GSN Gelsolin isoform b, Ovis aries

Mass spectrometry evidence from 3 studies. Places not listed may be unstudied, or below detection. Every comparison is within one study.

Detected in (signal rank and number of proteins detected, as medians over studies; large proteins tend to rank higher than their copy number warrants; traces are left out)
- lymphatic muscle cells — #43 of 770 (1 study)
- liver — #740 of 3400 (1 study)

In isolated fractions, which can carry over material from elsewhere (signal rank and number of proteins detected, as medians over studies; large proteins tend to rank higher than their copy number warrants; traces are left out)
- amniotic epithelial cells, microvesicle-depleted culture medium — #170 of 2100 (1 study)
- amniotic epithelial cells, culture medium — #260 of 2400 (1 study)